Title: TLN1 Talin 1, Felis catus

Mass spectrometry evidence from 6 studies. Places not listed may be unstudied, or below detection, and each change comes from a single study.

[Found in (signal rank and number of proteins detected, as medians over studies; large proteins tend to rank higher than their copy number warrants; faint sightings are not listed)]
  renal cortex; no. 7 of 2600 (1 study)
  renal medulla; no. 9 of 2400 (1 study)
  blood serum; no. 120 of 1600 (1 study)
  adipose tissue; no. 200 of 350 (1 study)
  brain; no. 450 of 1300 (1 study)
  heart; no. 300 of 530 (1 study)
  connective tissue; no. 710 of 1800 (1 study)
  oocytes; no. 1500 of 3200 (1 study)